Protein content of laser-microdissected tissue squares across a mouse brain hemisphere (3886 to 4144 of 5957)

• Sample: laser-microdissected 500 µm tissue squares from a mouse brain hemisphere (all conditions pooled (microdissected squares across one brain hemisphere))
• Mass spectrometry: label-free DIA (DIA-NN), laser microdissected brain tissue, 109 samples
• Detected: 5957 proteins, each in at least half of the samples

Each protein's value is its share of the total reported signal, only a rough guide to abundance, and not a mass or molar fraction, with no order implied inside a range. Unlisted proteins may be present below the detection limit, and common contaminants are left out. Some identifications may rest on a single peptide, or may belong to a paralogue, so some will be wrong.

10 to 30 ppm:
Aaas (Aladin); Aamdc (Mth938 domain-containing protein); Abcb9 (ABC-type oligopeptide transporter ABCB9); Abhd3 (Phospholipase ABHD3); Acbd5 (Acyl-CoA-binding domain-containing protein 5); Ace (Angiotensin-converting enzyme); Adam10 (Disintegrin and metalloproteinase domain-containing protein 10); Adcy3 (Adenylate cyclase type 3); Adgrl2 (Adhesion G protein-coupled receptor L2); Adi1 (Acireductone dioxygenase); Agbl4 (Cytosolic carboxypeptidase 6); Alkbh6 (Probable RNA/DNA demethylase ALKBH6); Amer2 (APC membrane recruitment protein 2); Angel2 (Protein angel homolog 2).
Ano10 (Anoctamin-10); Ap1s2 (AP-1 complex subunit sigma-2); Ap3s2 (AP-3 complex subunit sigma-2); Apc (Adenomatous polyposis coli protein); Armh3 (Armadillo-like helical domain-containing protein 3); Arpc1b (Actin-related protein 2/3 complex subunit 1B); Arrb2 (Beta-arrestin-2); Ascc1 (Activating signal cointegrator 1 complex subunit 1); Atg13 (Autophagy-related protein 13); Atl3 (Atlastin-3); Atpaf2 (ATP synthase mitochondrial F1 complex assembly factor 2); Atrx (Transcriptional regulator ATRX); AW551984 (Expressed sequence AW551984); B4gat1 (Beta-1,4-glucuronyltransferase 1).
Bace1 (Beta-secretase 1); Bag1 (BAG family molecular chaperone regulator 1); Bag3 (BAG family molecular chaperone regulator 3); Bckdha (2-oxoisovalerate dehydrogenase subunit alpha, mitochondrial); Bloc1s4 (Biogenesis of lysosome-related organelles complex 1 subunit 4); Bola1 (BolA-like protein 1); Brox (BRO1 domain-containing protein BROX); C2cd5 (C2 domain-containing protein 5); Camlg (Guided entry of tail-anchored proteins factor CAMLG); Carm1 (Histone-arginine methyltransferase CARM1); Ccdc127 (Coiled-coil domain-containing protein 127); Ccz1 (Vacuolar fusion protein CCZ1 homolog); Cfdp1 (Craniofacial development protein 1); Chd5 (Chromodomain-helicase-DNA-binding protein 5).
Chmp6 (Charged multivesicular body protein 6); Clcn3 (H(+)/Cl(-) exchange transporter 3); Clic1 (Chloride intracellular channel protein 1); Cnot10 (CCR4-NOT transcription complex subunit 10); Cnot3 (CCR4-NOT transcription complex subunit 3); Coa7 (Cytochrome c oxidase assembly factor 7); Cog2 (Conserved oligomeric Golgi complex subunit 2); Cog5 (Conserved oligomeric Golgi complex subunit 5); Commd3 (COMM domain-containing protein 3); Commd4 (COMM domain-containing protein 4); Cp (Ceruloplasmin); Cpsf2 (Cleavage and polyadenylation specificity factor subunit 2); Cryzl2 (Quinone oxidoreductase-like protein 2); Csad (Cysteine sulfinic acid decarboxylase).
Ctif (CBP80/20-dependent translation initiation factor); Cuedc2 (CUE domain-containing protein 2); D17h6s53e (Uncharacterized protein C6orf47 homolog); D430041D05Rik (RIKEN cDNA D430041D05 gene); Daglb (Diacylglycerol lipase-beta); Dars2 (Aspartate--tRNA ligase, mitochondrial); Ddhd1 (Phospholipase DDHD1); Ddrgk1 (DDRGK domain-containing protein 1); Ddx43 (RNA helicase); Ddx50 (ATP-dependent RNA helicase DDX50); Dennd1a (DENN domain-containing protein 1A); Dennd5a (DENN domain-containing protein 5A); Depdc5 (GATOR1 complex protein DEPDC5); Dguok (Deoxyguanosine kinase, mitochondrial).
Dhx57 (Putative ATP-dependent RNA helicase DHX57); Dock2 (Dedicator of cytokinesis protein 2); Dolpp1 (Dolichyldiphosphatase 1); Dpp7 (Dipeptidyl peptidase 2); Dpy19l1 (Protein C-mannosyl-transferase DPY19L1); Dtx3 (Probable E3 ubiquitin-protein ligase DTX3); Dus3l (tRNA-dihydrouridine(47) synthase [NAD(P)(+)]-like); Dync2h1 (Cytoplasmic dynein 2 heavy chain 1); Egfr (Epidermal growth factor receptor); Eif2b4 (Translation initiation factor eIF2B subunit delta); Eif4enif1 (Eukaryotic translation initiation factor 4E transporter); Elmod1 (ELMO domain-containing protein 1); Eml4 (Echinoderm microtubule-associated protein-like 4); Eml6 (Echinoderm microtubule-associated protein-like 6).
Enah (Protein enabled homolog); Fbxo44 (F-box only protein 44); Fcho2 (F-BAR domain only protein 2); Fdxr (NADPH:adrenodoxin oxidoreductase, mitochondrial); Fhip1b (FHF complex subunit HOOK-interacting protein 1B); Fkbp5 (Peptidyl-prolyl cis-trans isomerase FKBP5); Frmd4a (FERM domain-containing protein 4A); Galc (Galactocerebrosidase); Galk2 (N-acetylgalactosamine kinase); Gfod1 (Glucose-fructose oxidoreductase domain-containing protein 1); Gls2 (Glutaminase liver isoform, mitochondrial); Gmppa (Mannose-1-phosphate guanylyltransferase regulatory subunit alpha); GOLGA7B (Golgin subfamily A member 7B); Golm2 (Protein GOLM2).
Gprasp1 (G-protein coupled receptor-associated sorting protein 1); Gramd4 (GRAM domain-containing protein 4); Grip1 (Glutamate receptor-interacting protein 1); Grm8 (Metabotropic glutamate receptor 8); Gusb (Beta-glucuronidase); Hck (Tyrosine-protein kinase HCK); Hdac5 (Histone deacetylase 5); Heatr3 (HEAT repeat-containing protein 3); Hexd (Hexosaminidase D); Iah1 (Isoamyl acetate-hydrolyzing esterase 1 homolog); Iapp (Islet amyloid polypeptide); Ier3ip1 (Immediate early response 3-interacting protein 1); Igsf1 (Immunoglobulin superfamily member 1); Ilvbl (2-hydroxyacyl-CoA lyase 2).
Insyn2a (Inhibitory synaptic factor 2A); Ip6k1 (Inositol hexakisphosphate kinase 1); Isoc2b (Isochorismatase domain-containing protein 2B); Itga7 (Integrin alpha-7); Jakmip2 (Janus kinase and microtubule-interacting protein 2); Jcad (Junctional cadherin 5-associated protein); Katnb1 (Katanin p80 WD40 repeat-containing subunit B1); Kdelr1 (ER lumen protein-retaining receptor 1); Kif21b (Kinesin-like protein KIF21B); Lancl3 (LanC-like protein 3); Lgals1 (Galectin-1); Lrig1 (Leucine-rich repeats and immunoglobulin-like domains protein 1); Lrp1b (Low-density lipoprotein receptor-related protein 1B); Lrrc49 (Leucine-rich repeat-containing protein 49).
Lrrc8b (Volume-regulated anion channel subunit LRRC8B); Lrrfip1 (Leucine-rich repeat flightless-interacting protein 1); Lrrfip2 (Leucine-rich repeat flightless-interacting protein 2); Lrsam1 (E3 ubiquitin-protein ligase LRSAM1); Lss (Lanosterol synthase); Lyplal1 (Lysophospholipase-like protein 1); M6pr (Cation-dependent mannose-6-phosphate receptor); Map4k2 (Mitogen-activated protein kinase kinase kinase kinase 2); Matn4 (Matrilin-4); Mboat2 (Membrane-bound glycerophospholipid O-acyltransferase 2); Meak7 (MTOR-associated protein MEAK7); Mfn1 (Mitofusin-1); Mmaa (Methylmalonic aciduria type A homolog, mitochondrial); Mpdz (Multiple PDZ domain protein).
Mrpl13 (Large ribosomal subunit protein uL13m); Mrps35 (Small ribosomal subunit protein mS35); Msi1 (RNA-binding protein Musashi homolog 1); Msra (Mitochondrial peptide methionine sulfoxide reductase); Naa50 (N-alpha-acetyltransferase 50); Nelfcd (Negative elongation factor D); Nemf (Ribosome quality control complex subunit NEMF); Nf2 (Merlin); Ngly1 (Peptide-N(4)-(N-acetyl-beta-glucosaminyl)asparagine amidase); Nhp2 (H/ACA ribonucleoprotein complex subunit 2); Nrbf2 (Nuclear receptor-binding factor 2); Ntrk3 (NT-3 growth factor receptor); Nudt7 (Peroxisomal coenzyme A diphosphatase NUDT7); Nup210 (Nuclear pore membrane glycoprotein 210).
Nup88 (Nuclear pore complex protein Nup88); Nxf1 (Nuclear RNA export factor 1); Osbpl9 (Oxysterol-binding protein-related protein 9); Otud4 (OTU domain-containing protein 4); Paat (ATPase PAAT); Pald1 (Paladin); Pcdh7 (Protocadherin 7); Pcmtd1 (Protein-L-isoaspartate O-methyltransferase domain-containing protein 1); Pcnx3 (Pecanex-like protein 3); Pcyt1a (Choline-phosphate cytidylyltransferase A); Pelo (Protein pelota homolog); Pex5 (Peroxisomal targeting signal 1 receptor); Pgam2 (Phosphoglycerate mutase 2); Pik3cb (Phosphatidylinositol 4,5-bisphosphate 3-kinase catalytic subunit beta isoform).
Pitpnm3 (Membrane-associated phosphatidylinositol transfer protein 3); Pla2g6 (85/88 kDa calcium-independent phospholipase A2); Pld2 (Phospholipase D2); Plekha5 (Pleckstrin homology domain-containing, family A member 5); Polr2a (DNA-directed RNA polymerase II subunit RPB1); Polr2c (DNA-directed RNA polymerase II subunit RPB3); Ppfia4 (Liprin-alpha 4); Ppil1 (Peptidyl-prolyl cis-trans isomerase-like 1); Prkag1 (5'-AMP-activated protein kinase subunit gamma-1); Prkra (Interferon-inducible double-stranded RNA-dependent protein kinase activator A); Prpf4 (U4/U6 small nuclear ribonucleoprotein Prp4); Psme2 (Proteasome activator complex subunit 2); Pten (Phosphatidylinositol 3,4,5-trisphosphate 3-phosphatase and dual-specificity protein phosphatase PTEN); Pxk (PX domain-containing protein kinase-like protein).
Q9CYS6 (Uncharacterized protein C2orf72 homolog); Rab26 (Ras-related protein Rab-26); Rad51ap2 (RAD51-associated protein 2); Ralb (Ras-related protein Ral-B); Rbsn (Rabenosyn-5); Rcbtb1 (RCC1 and BTB domain-containing protein 1); Reln (Reelin); Rnf141 (RING finger protein 141); Rngtt (mRNA-capping enzyme); Rpap1 (RNA polymerase II-associated protein 1); Rprd1b (Regulation of nuclear pre-mRNA domain-containing protein 1B); Rps6kc1 (Ribosomal protein S6 kinase delta-1); Rwdd4 (RWD domain-containing protein 4); Safb (Scaffold attachment factor B1).
Samhd1 (Deoxynucleoside triphosphate triphosphohydrolase SAMHD1); Sart1 (U4/U6.U5 tri-snRNP-associated protein 1); Scaper (S phase cyclin A-associated protein in the ER); Scfd2 (Sec1 family domain-containing protein 2); Sdcbp (Syntenin-1); Sdsl (Serine dehydratase-like); Sec61a2 (Protein transport protein Sec61 subunit alpha isoform 2); Sel1l (Protein sel-1 homolog 1); Shfl (Shiftless antiviral inhibitor of ribosomal frameshifting protein homolog); Slc12a6 (Solute carrier family 12 member 6); Slc20a1 (Sodium-dependent phosphate transporter 1); Slc25a10 (Mitochondrial dicarboxylate carrier); Slc33a1 (Acetyl-coenzyme A transporter 1); Slc35f1 (Solute carrier family 35 member F1).
Slc39a11 (Zinc transporter ZIP11); Slc7a2 (Cationic amino acid transporter 2); Slitrk3 (SLIT and NTRK-like protein 3); Smarcb1 (SWI/SNF-related matrix-associated actin-dependent regulator of chromatin subfamily B member 1); Smpd3 (Sphingomyelin phosphodiesterase 3); Smpd4 (Sphingomyelin phosphodiesterase 4); Snap23 (Synaptosomal-associated protein 23); Sphkap (A-kinase anchor protein SPHKAP); Stab1 (Stabilin-1); Stat5b (Signal transducer and activator of transcription 5B); Stx17 (Syntaxin-17); Sumo1 (Small ubiquitin-related modifier 1); Sun2 (SUN domain-containing protein 2); Svop (Synaptic vesicle 2-related protein).
Syap1 (Synapse-associated protein 1); Tars2 (Threonine--tRNA ligase, mitochondrial); Tas2r136 (Taste receptor type 2); Tatdn1 (Deoxyribonuclease TATDN1); Tbc1d1 (TBC1 domain family member 1); Tbc1d13 (TBC1 domain family member 13); Tbcel (Tubulin-specific chaperone cofactor E-like protein); Timmdc1 (Complex I assembly factor TIMMDC1, mitochondrial); Tk2 (Thymidine kinase 2, mitochondrial); Tm9sf4 (Transmembrane 9 superfamily member 4); Tmem245 (Transmembrane protein 245); Tmem43 (Transmembrane protein 43); Tnks (Poly [ADP-ribose] polymerase tankyrase-1); Trappc1 (Trafficking protein particle complex subunit 1).
Trip11 (Thyroid hormone receptor interactor 11); Trmt6 (tRNA (adenine(58)-N(1))-methyltransferase non-catalytic subunit TRM6); Trmu (Mitochondrial tRNA-specific 2-thiouridylase 1); Trpm3 (Transient receptor potential cation channel subfamily M member 3); Ttr (Transthyretin); Uap1 (UDP-N-acetylhexosamine pyrophosphorylase); Ube2j1 (Ubiquitin-conjugating enzyme E2 J1); Ulk3 (Serine/threonine-protein kinase ULK3); Uqcc2 (Ubiquinol-cytochrome c reductase complex assembly factor 2); Uros (Uroporphyrinogen-III synthase); Use1 (Vesicle transport protein USE1); Vps37a (Vacuolar protein sorting-associated protein 37A); Wdr5 (WD repeat-containing protein 5); Wdr6 (tRNA (34-2'-O)-methyltransferase regulator WDR6).
Wdr81 (WD repeat-containing protein 81); Wwc1 (Protein KIBRA); Xpo4 (Exportin-4); Yes1 (Tyrosine-protein kinase Yes); Zc3h4 (Zinc finger CCCH domain-containing protein 4); Znf326 (DBIRD complex subunit ZNF326); Znf365 (Protein ZNF365).